**Nucleolar protein 10 (Nol10) in Cricetulus griseus**

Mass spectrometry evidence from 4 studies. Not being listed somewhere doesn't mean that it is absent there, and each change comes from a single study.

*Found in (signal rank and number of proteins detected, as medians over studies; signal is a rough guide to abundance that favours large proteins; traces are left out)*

- CHO-K1GS cells; rank 470 of 4700 (1 study)
- CHO-K1 cells; rank 1300 of 4400 (3 studies, 1200 to 1500)
- CHO cells; rank 750 of 1100 (1 study)